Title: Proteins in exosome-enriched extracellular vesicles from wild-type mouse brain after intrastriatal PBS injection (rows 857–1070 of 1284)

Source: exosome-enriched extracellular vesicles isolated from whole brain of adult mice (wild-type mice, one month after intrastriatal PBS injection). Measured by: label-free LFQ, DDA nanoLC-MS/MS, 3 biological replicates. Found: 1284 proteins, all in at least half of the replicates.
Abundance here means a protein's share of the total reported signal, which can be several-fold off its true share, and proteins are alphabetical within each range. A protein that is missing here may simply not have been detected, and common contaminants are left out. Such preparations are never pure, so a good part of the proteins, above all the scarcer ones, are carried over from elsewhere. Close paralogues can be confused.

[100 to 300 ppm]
- Acly (ATP-citrate synthase) [Q91V92] — usual location: cytoplasm and cytosol
- Acp1 (Low molecular weight phosphotyrosine protein phosphatase) [Q9D358] — usual location: cytoplasm
- Adam10 (Disintegrin and metalloproteinase domain-containing protein 10) [O35598] — usual location: cell membrane and Golgi
- Adpgk (ADP-dependent glucokinase) [Q8VDL4] — usual location: secreted
- Akap7 (A-kinase anchor protein 7 isoform alpha) [O55074] — usual location: lateral cell membrane
- Aldh7a1 (Alpha-aminoadipic semialdehyde dehydrogenase) [Q9DBF1] — usual location: cytoplasm and cytosol
- Alpl (Alkaline phosphatase, tissue-nonspecific isozyme) [P09242] — usual location: cell membrane and extracellular vesicle membrane
- Ap1b1 (AP-1 complex subunit beta-1) [O35643] — usual location: cytoplasmic vesicle and clathrin-coated vesicle membrane
- Ap3d1 (AP-3 complex subunit delta-1) [O54774] — usual location: cytoplasm and Golgi
- Aplp2 (Amyloid beta precursor like protein 2) [Q06335] — usual location: cell membrane and nucleus
- Apod (Apolipoprotein D) [P51910] — usual location: secreted
- Atp5f1c (ATP synthase F(1) complex subunit gamma, mitochondrial) [Q91VR2] — usual location: mitochondrion
- Atp6v1f (V-type proton ATPase subunit F) [Q9D1K2] — usual location: cytoplasmic vesicle and secretory vesicle
- Bdh1 (D-beta-hydroxybutyrate dehydrogenase, mitochondrial) [Q80XN0] — usual location: mitochondrion
- Bin1 (Myc box-dependent-interacting protein 1) [O08539] — usual location: nucleus and cytoplasm
- Camk2d (Calcium/calmodulin-dependent protein kinase type II subunit delta) [Q6PHZ2] — usual location: cell membrane and sarcolemma
- Cct3 (T-complex protein 1 subunit gamma) [P80318] — usual location: cytoplasm
- Cfl2 (Cofilin-2) [P45591] — usual location: nucleus and cytoplasm
- Chid1 (Chitinase domain-containing protein 1) [Q922Q9] — usual location: secreted and lysosome
- Chl1 (Neural cell adhesion molecule L1-like protein) [P70232] — usual location: cell membrane and secreted
- Chmp4b (Charged multivesicular body protein 4b) [Q9D8B3] — usual location: cytoplasm and cytosol
- Ctnna2 (Catenin alpha-2) [Q61301] — usual location: cell membrane and cytoplasm
- Dnajb14 (DnaJ homolog subfamily B member 14) [Q149L6] — usual location: endoplasmic reticulum and nucleus
- Dpm3 (Dolichol-phosphate mannosyltransferase subunit 3) [Q9D1Q4] — usual location: endoplasmic reticulum
- Dtd1 (D-aminoacyl-tRNA deacylase 1) [Q9DD18] — usual location: nucleus and cytoplasm
- Edil3 (EGF-like repeat and discoidin I-like domain-containing protein 3) [O35474] — usual location: secreted
- Eif5a/Eif5a2 (Eukaryotic translation initiation factor 5A-1) [P63242] — usual location: cytoplasm and nucleus
- Elovl5 (Very long chain fatty acid elongase 5) [Q8BHI7] — usual location: endoplasmic reticulum and cell projection
- Emc10 (ER membrane protein complex subunit 10) [Q3TAS6] — usual location: secreted and endoplasmic reticulum
- Epha4 (Ephrin type-A receptor 4) [Q03137] — usual location: cell membrane and cell projection
- Ergic2 (Endoplasmic reticulum-Golgi intermediate compartment protein 2) [Q9CR89] — usual location: endoplasmic reticulum and Golgi
- Erlin1 (Erlin-1) [Q91X78] — usual location: endoplasmic reticulum
- Folh1 (Glutamate carboxypeptidase 2) [O35409] — usual location: cell membrane
- Gabra3 (Gamma-aminobutyric acid receptor subunit alpha-3) [P26049] — usual location: postsynaptic cell membrane and cell membrane
- Hcn2 (Potassium/sodium hyperpolarization-activated cyclic nucleotide-gated channel 2) [O88703] — usual location: cell membrane
- Hexb (Beta-hexosaminidase subunit beta) [P20060] — usual location: lysosome and cytoplasmic vesicle
- Hspa4l (Heat shock 70 kDa protein 4L) [P48722] — usual location: cytoplasm and nucleus
- Hsph1 (Heat shock protein 105 kDa) [Q61699] — usual location: cytoplasm and nucleus
- Itgb8 (Integrin beta-8) [Q0VBD0] — usual location: cell membrane
- Lgalsl (Galectin-related protein) [Q8VED9]
- Mboat2 (Membrane-bound glycerophospholipid O-acyltransferase 2) [Q8R3I2] — usual location: endoplasmic reticulum
- Mfge8 (Lactadherin) [P21956] — usual location: membrane and secreted
- Mtpn (Myotrophin) [P62774] — usual location: cytoplasm and nucleus
- Nap1l1 (Nucleosome assembly protein 1-like 1) [P28656] — usual location: nucleus and cytoplasm
- Nap1l4 (Nucleosome assembly protein 1-like 4) [Q78ZA7] — usual location: nucleus and cytoplasm
- Ndufa6 (NADH dehydrogenase [ubiquinone] 1 alpha subcomplex subunit 6) [Q9CQZ5] — usual location: mitochondrion
- Ndufs7 (NADH dehydrogenase [ubiquinone] iron-sulfur protein 7, mitochondrial) [Q9DC70] — usual location: mitochondrion
- Nectin1 (Nectin-1) [Q9JKF6] — usual location: cell membrane and cell junction
- Paics (Bifunctional phosphoribosylaminoimidazole carboxylase/phosphoribosylaminoimidazole succinocarboxamide synthetase) [Q9DCL9]
- Pam (Peptidyl-glycine alpha-amidating monooxygenase) [P97467] — usual location: cytoplasmic vesicle and secretory vesicle membrane
- Park7 (Parkinson disease protein 7 homolog) [Q99LX0] — usual location: cell membrane and cytoplasm
- Pgm1 (Phosphoglucomutase-1) [Q9D0F9] — usual location: cytoplasm
- Phyhipl (Phytanoyl-CoA hydroxylase-interacting protein-like) [Q8BGT8]
- Pigt (GPI-anchor transamidase component PIGT) [Q8BXQ2] — usual location: endoplasmic reticulum
- Pitpnc1 (Cytoplasmic phosphatidylinositol transfer protein 1) [Q8K4R4] — usual location: cytoplasm and nucleus
- Plxnb2 (Plexin-B2) [B2RXS4] — usual location: cell membrane
- Pomgnt2 (Protein O-linked-mannose beta-1,4-N-acetylglucosaminyltransferase 2) [Q8BW41] — usual location: endoplasmic reticulum
- Ppp1cb/Ppp1ca/Ppp1cc (Serine/threonine-protein phosphatase PP1-beta catalytic subunit) [P62141] — usual location: cytoplasm and nucleus
- Ppp1r7 (Protein phosphatase 1 regulatory subunit 7) [Q3UM45] — usual location: nucleus
- Ptma (Prothymosin alpha) [P26350] — usual location: nucleus
- Rab18 (Ras-related protein Rab-18) [P35293] — usual location: endoplasmic reticulum and Golgi
- Rab5b (Ras-related protein Rab-5B) [P61021] — usual location: cell membrane and early endosome membrane
- Rab6a (Ras-related protein Rab-6A) [P35279] — usual location: Golgi and cytoplasmic vesicle
- Rap2a/Rap2c (Ras-related protein Rap-2a) [Q80ZJ1] — usual location: midbody and cell projection
- Rhog (Rho-related GTP-binding protein RhoG) [P84096] — usual location: cell membrane
- RO60 (RNA-binding protein Ro60) [O08848] — usual location: cytoplasm
- Ryr2 (Ryanodine receptor 2) [E9Q401] — usual location: sarcoplasmic reticulum membrane
- Sec11c (Signal peptidase complex catalytic subunit SEC11C) [Q9D8V7] — usual location: endoplasmic reticulum
- Sel1l (Protein sel-1 homolog 1) [Q9Z2G6] — usual location: endoplasmic reticulum
- Serpina1c/Serpina1a (Alpha-1-antitrypsin 1-3) [Q00896] — usual location: secreted
- Serpinb6 (Serpin B6) [Q60854] — usual location: cytoplasm
- Sfxn1 (Sideroflexin-1) [Q99JR1] — usual location: mitochondrion
- Sidt1 (SID1 transmembrane family member 1) [Q6AXF6] — usual location: membrane
- Smpdl3b (Acid sphingomyelinase-like phosphodiesterase 3b) [P58242] — usual location: secreted and cell membrane
- Src (Proto-oncogene tyrosine-protein kinase Src) [P05480] — usual location: cell membrane and mitochondrion
- Stxbp5 (Syntaxin-binding protein 5) [Q8K400] — usual location: cytoplasm and cell membrane
- Susd2 (Sushi domain-containing protein 2) [Q9DBX3] — usual location: cell membrane
- Syngap1 (Ras/Rap GTPase-activating protein SynGAP) [F6SEU4] — usual location: membrane and synapse
- Tmem258 (Dolichyl-diphosphooligosaccharide--protein glycosyltransferase subunit TMEM258) [P61166] — usual location: membrane and endoplasmic reticulum
- Tmem38a (Trimeric intracellular cation channel type A) [Q3TMP8] — usual location: sarcoplasmic reticulum membrane and nucleus
- Tmem87a (Transmembrane protein 87A) [Q8BXN9] — usual location: cell membrane and Golgi
- Tmem97 (Sigma intracellular receptor 2) [Q8VD00] — usual location: rough endoplasmic reticulum membrane and nucleus
- Tprg1l (Tumor protein p63-regulated gene 1-like protein) [Q9DBS2] — usual location: cytoplasmic vesicle and secretory vesicle
- Vmp1 (Vacuole membrane protein 1) [Q99KU0] — usual location: endoplasmic reticulum and cell membrane
- Vps35 (Vacuolar protein sorting-associated protein 35) [Q9EQH3] — usual location: cytoplasm and membrane

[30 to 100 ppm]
- Abi2 (Abl interactor 2) [P62484] — usual location: cell projection and lamellipodium
- Acadl (Long-chain specific acyl-CoA dehydrogenase, mitochondrial) [P51174] — usual location: mitochondrion
- Actn1 (Alpha-actinin-1) [Q7TPR4] — usual location: cytoplasm and cytoskeleton
- Adcy9 (Adenylate cyclase type 9) [P51830] — usual location: cell membrane
- Adgrl3 (Adhesion G protein-coupled receptor L3) [Q80TS3] — usual location: cell membrane and postsynaptic cell membrane
- Akr1b1 (Aldo-keto reductase family 1 member B1) [P45376] — usual location: cytoplasm
- Aldh5a1 (Succinate-semialdehyde dehydrogenase, mitochondrial) [Q8BWF0] — usual location: mitochondrion
- Ank2 (Ankyrin-2) [Q8C8R3] — usual location: cytoplasm and cytoskeleton
- Anxa3 (Annexin A3) [O35639]
- Aplp1 (Amyloid beta precursor like protein 1) [Q03157] — usual location: cell membrane and cytoplasm
- Arf6 (ADP-ribosylation factor 6) [P62331] — usual location: cytoplasm and cytosol
- Atg9a (Autophagy-related protein 9A) [Q68FE2] — usual location: preautophagosomal structure membrane and cytoplasmic vesicle
- Atp6v1g2 (V-type proton ATPase subunit G 2) [Q9WTT4] — usual location: melanosome and cytoplasmic vesicle
- Atp8a2 (Phospholipid-transporting ATPase IB) [P98200] — usual location: membrane and Golgi
- Auh (Methylglutaconyl-CoA hydratase, mitochondrial) [Q9JLZ3] — usual location: mitochondrion
- Bace1 (Beta-secretase 1) [P56818] — usual location: cell membrane and Golgi
- C1qc (Complement C1q subcomponent subunit C) [Q02105] — usual location: secreted and cell surface
- Cacna1c (Voltage-dependent L-type calcium channel subunit alpha-1C) [Q01815] — usual location: cell membrane and sarcolemma
- Capn2 (Calpain-2 catalytic subunit) [O08529] — usual location: cytoplasm and cell membrane
- Cat (Catalase) [P24270] — usual location: peroxisome
- Cbr1 (Carbonyl reductase [NADPH] 1) [P48758] — usual location: cytoplasm
- Cdk5/Cdk12/Cdk4/… (Cyclin-dependent kinase 5) [P49615] — usual location: nucleus and cytoplasm
- Chmp6 (Charged multivesicular body protein 6) [P0C0A3] — usual location: endomembrane system and endosome membrane
- Ckap4 (Cytoskeleton-associated protein 4) [Q8BMK4] — usual location: endoplasmic reticulum and cell membrane
- Clptm1 (Putative lipid scramblase CLPTM1) [Q8VBZ3] — usual location: membrane
- Clstn1 (Calsyntenin-1) [Q9EPL2] — usual location: postsynaptic cell membrane and endoplasmic reticulum
- Cmtm4 (CKLF-like MARVEL transmembrane domain-containing protein 4) [Q8CJ61] — usual location: membrane
- Cndp2 (Cytosolic non-specific dipeptidase) [Q9D1A2] — usual location: cytoplasm
- Coro1c (Coronin-1C) [Q9WUM4] — usual location: cell membrane and cell projection
- Cpd (Carboxypeptidase D) [O89001] — usual location: cell membrane
- Csrp1 (Cysteine and glycine-rich protein 1) [P97315] — usual location: nucleus
- Dag1 (Dystroglycan 1) [Q62165] — usual location: secreted and extracellular space
- Dclk1 (Serine/threonine-protein kinase DCLK1) [Q9JLM8]
- Ddb1 (DNA damage-binding protein 1) [Q3U1J4] — usual location: cytoplasm and nucleus
- Dhrs7b (Dehydrogenase/reductase SDR family member 7B) [Q99J47] — usual location: endoplasmic reticulum
- Dnajc6 (Auxilin) [Q80TZ3] — usual location: cytoplasmic vesicle and clathrin-coated vesicle
- Ebp (3-beta-hydroxysteroid-Delta(8),Delta(7)-isomerase) [P70245] — usual location: endoplasmic reticulum and nucleus
- Ehd3 (EH domain-containing protein 3) [Q9QXY6] — usual location: recycling endosome membrane and cell membrane
- Elapor2 (Endosome/lysosome-associated apoptosis and autophagy regulator family member 2) [Q3UZV7] — usual location: cell membrane
- Enoph1 (Enolase-phosphatase E1) [Q8BGB7] — usual location: cytoplasm and nucleus
- Enpp5 (Ectonucleotide pyrophosphatase/phosphodiesterase family member 5) [Q9EQG7] — usual location: secreted and membrane
- Exog (Nuclease EXOG, mitochondrial) [Q8C163] — usual location: mitochondrion
- Extl2 (Exostosin-like 2) [Q9ES89] — usual location: endoplasmic reticulum
- Fam3c (Protein FAM3C) [Q91VU0] — usual location: secreted and cytoplasmic vesicle
- Fasn (Fatty acid synthase) [P19096] — usual location: cytoplasm and melanosome
- Gabrb1 (Gamma-aminobutyric acid receptor subunit beta-1) [P50571] — usual location: postsynaptic cell membrane and cell membrane
- Gad1 (Glutamate decarboxylase 1) [P48318]
- Galnt16 (Polypeptide N-acetylgalactosaminyltransferase 16) [Q9JJ61] — usual location: Golgi
- Gmfb (Glia maturation factor beta) [Q9CQI3]
- Gng2 (Guanine nucleotide-binding protein G(I)/G(S)/G(O) subunit gamma-2) [P63213] — usual location: cell membrane
- Golm2 (Protein GOLM2) [Q6P2L7] — usual location: membrane
- Gpd1l (Glycerol-3-phosphate dehydrogenase 1-like protein) [Q3ULJ0] — usual location: cytoplasm
- Grid1 (Glutamate receptor ionotropic, delta-1) [Q61627] — usual location: postsynaptic cell membrane
- Grin2a (Glutamate receptor ionotropic, NMDA 2A) [P35436] — usual location: cell projection and dendritic spine
- Gucy1b1 (Guanylate cyclase soluble subunit beta-1) [O54865] — usual location: cytoplasm
- Hm13 (Signal peptide peptidase) [Q9D8V0] — usual location: endoplasmic reticulum and membrane
- Hnrnpk (Heterogeneous nuclear ribonucleoprotein K) [P61979] — usual location: cytoplasm and nucleus
- Idh2 (Isocitrate dehydrogenase [NADP], mitochondrial) [P54071] — usual location: mitochondrion
- Igsf21 (Immunoglobulin superfamily member 21) [Q7TNR6] — usual location: postsynaptic cell membrane
- Ilvbl (2-hydroxyacyl-CoA lyase 2) [Q8BU33] — usual location: endoplasmic reticulum
- Inpp5a (Inositol polyphosphate-5-phosphatase A) [Q7TNC9] — usual location: cell membrane and cell projection
- Itm2b (Integral membrane protein 2B) [O89051] — usual location: Golgi and cell membrane
- Kcna2 (Potassium voltage-gated channel subfamily A member 2) [P63141] — usual location: cell membrane and membrane
- Kiaa0513 (Uncharacterized protein KIAA0513) [Q8R0A7]
- Kif5c/Kif5a (Kinesin heavy chain isoform 5C) [P28738] — usual location: cytoplasm and cytoskeleton
- Lancl1 (Glutathione S-transferase LANCL1) [O89112] — usual location: cytoplasm and cell membrane
- Lancl2 (LanC-like protein 2) [Q9JJK2] — usual location: nucleus and cytoplasm
- Lclat1 (Lysocardiolipin acyltransferase 1) [Q3UN02] — usual location: endoplasmic reticulum
- Lgi3 (Leucine-rich repeat LGI family member 3) [Q8K406] — usual location: secreted and cytoplasmic vesicle
- Lin7c (Protein lin-7 homolog C) [O88952] — usual location: cell membrane and basolateral cell membrane
- Lrrc57 (Leucine-rich repeat-containing protein 57) [Q9D1G5] — usual location: membrane
- Lrrc8a (Volume-regulated anion channel subunit LRRC8A) [Q80WG5] — usual location: cell membrane and lysosome
- Me1 (NADP-dependent malic enzyme) [P06801] — usual location: cytoplasm
- Mras (Ras-related protein M-Ras) [O08989] — usual location: cell membrane
- Ndrg3 (Protein NDRG3) [Q9QYF9]
- Ndufb11 (NADH dehydrogenase [ubiquinone] 1 beta subcomplex subunit 11, mitochondrial) [O09111] — usual location: mitochondrion
- Ndufs6 (NADH dehydrogenase [ubiquinone] iron-sulfur protein 6, mitochondrial) [P52503] — usual location: mitochondrion
- Npc1 (NPC intracellular cholesterol transporter 1) [O35604] — usual location: late endosome membrane and lysosome
- Nucb2 (Nucleobindin-2) [P81117] — usual location: cytoplasm and perikaryon
- Ola1 (Obg-like ATPase 1) [Q9CZ30] — usual location: cytoplasm and nucleus
- Oxr1 (Oxidation resistance protein 1) [Q4KMM3] — usual location: mitochondrion and nucleus
- Pak1 (Serine/threonine-protein kinase PAK 1) [O88643] — usual location: cytoplasm and cell junction
- Palm (Paralemmin-1) [Q9Z0P4] — usual location: cell membrane and cell projection
- Pcmt1 (Protein-L-isoaspartate(D-aspartate) O-methyltransferase) [P23506] — usual location: cytoplasm and cytosol
- Pcp4 (Calmodulin regulator protein PCP4) [P63054]
- Pcsk1n (ProSAAS) [Q9QXV0] — usual location: secreted and Golgi
- Pdcd6 (Programmed cell death protein 6) [P12815] — usual location: endoplasmic reticulum and cytoplasmic vesicle
- Pde1b (Dual specificity calcium/calmodulin-dependent 3',5'-cyclic nucleotide phosphodiesterase 1B) [Q01065] — usual location: cytoplasm and cytosol
- Pgd (6-phosphogluconate dehydrogenase, decarboxylating) [Q9DCD0] — usual location: cytoplasm
- Pgm2l1 (Glucose 1,6-bisphosphate synthase) [Q8CAA7] — usual location: cytoplasm and cytosol
- Pigs (GPI-anchor transamidase component PIGS) [Q6PD26] — usual location: endoplasmic reticulum
- Pitpnm2 (Membrane-associated phosphatidylinositol transfer protein 2) [Q6ZPQ6] — usual location: endomembrane system and cytoplasm
- Plxnc1 (Plexin-C1) [Q9QZC2] — usual location: membrane
- Prdx3 (Thioredoxin-dependent peroxide reductase, mitochondrial) [P20108] — usual location: mitochondrion and cytoplasm
- Preb (Guanine nucleotide-exchange factor SEC12) [Q9WUQ2] — usual location: endoplasmic reticulum and nucleus
- Prmt1/Prmt8 (Protein arginine N-methyltransferase 1) [Q9JIF0] — usual location: nucleus and nucleoplasm
- Prps1/Prps2 (Ribose-phosphate pyrophosphokinase 1) [Q9D7G0]
- Psmb7 (Proteasome subunit beta type-7) [P70195] — usual location: cytoplasm and nucleus
- Ptprd (Receptor-type tyrosine-protein phosphatase delta) [Q64487] — usual location: membrane
- Rab21 (Ras-related protein Rab-21) [P35282] — usual location: endoplasmic reticulum and Golgi
- Rad23b (UV excision repair protein RAD23 homolog B) [P54728] — usual location: nucleus and cytoplasm
- Ranbp1 (Ran-specific GTPase-activating protein) [P34022]
- Rasal1 (RasGAP-activating-like protein 1) [Q9Z268]
- Rdx/Msn (Radixin) [P26043] — usual location: cell membrane and cytoplasm
- Rheb (GTP-binding protein Rheb) [Q921J2] — usual location: endomembrane system and lysosome
- Rida (2-iminobutanoate/2-iminopropanoate deaminase) [P52760] — usual location: cytoplasm and nucleus
- Sars1 (Serine--tRNA ligase, cytoplasmic) [P26638] — usual location: cytoplasm and nucleus
- Scarb2 (Lysosome membrane protein 2) [O35114] — usual location: lysosome
- Scn3b (Sodium channel regulatory subunit beta-3) [Q8BHK2] — usual location: cell membrane
- Sdf4 (45 kDa calcium-binding protein) [Q61112] — usual location: Golgi
- Sec62 (Translocation protein SEC62) [Q8BU14] — usual location: endoplasmic reticulum
- Sh3bgrl3 (SH3 domain-binding glutamic acid-rich-like protein 3) [Q91VW3] — usual location: cytoplasm and cytosol
- Slc30a1 (Proton-coupled zinc antiporter SLC30A1) [Q60738] — usual location: cell membrane and basolateral cell membrane
- Slc30a7 (Zinc transporter 7) [Q9JKN1] — usual location: Golgi and cytoplasmic vesicle
- Slc6a9 (Sodium- and chloride-dependent glycine transporter 1) [P28571] — usual location: cell membrane
- Smpd3 (Sphingomyelin phosphodiesterase 3) [Q9JJY3] — usual location: Golgi and cell membrane
- Sorl1 (Sortilin-related receptor) [O88307] — usual location: Golgi and endosome membrane
- Sparc (SPARC) [P07214] — usual location: secreted and extracellular space
- Syt11 (Synaptotagmin-11) [Q9R0N3] — usual location: cytoplasmic vesicle membrane and perikaryon
- Tcp1 (T-complex protein 1 subunit alpha) [P11983] — usual location: cytoplasm and cytosol
- Tmem9b (Transmembrane protein 9B) [Q9JJR8] — usual location: lysosome and early endosome membrane
- Tsn (Translin) [Q62348] — usual location: cytoplasm and nucleus
- Tspan14 (Tetraspanin-14) [Q8QZY6] — usual location: cell membrane
- Ttc7b (Tetratricopeptide repeat protein 7B) [E9Q6P5] — usual location: cytoplasm and cytosol
- Txnrd1 (Thioredoxin reductase 1, cytoplasmic) [Q9JMH6] — usual location: cytoplasm
- Ubqln2 (Ubiquilin-2) [Q9QZM0] — usual location: cytoplasm and nucleus
- Ugp2 (UTP--glucose-1-phosphate uridylyltransferase) [Q91ZJ5] — usual location: cytoplasm
- Wbp2 (WW domain-binding protein 2) [P97765] — usual location: cytoplasm and nucleus
- Yars1 (Tyrosine--tRNA ligase, cytoplasmic) [Q91WQ3] — usual location: cytoplasm and nucleus